# Macaca fascicularis PYGL, Alpha-1,4 glucan phosphorylase

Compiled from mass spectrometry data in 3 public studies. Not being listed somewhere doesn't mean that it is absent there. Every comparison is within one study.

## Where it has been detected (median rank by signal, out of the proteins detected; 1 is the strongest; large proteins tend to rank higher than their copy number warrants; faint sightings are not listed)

liver | #190 of 4300 (1 study)
cerebrospinal fluid | #80 of 640 (1 study)
cerebral cortex | #2200 of 5300 (1 study)
spinal cord | #2600 of 5200 (1 study)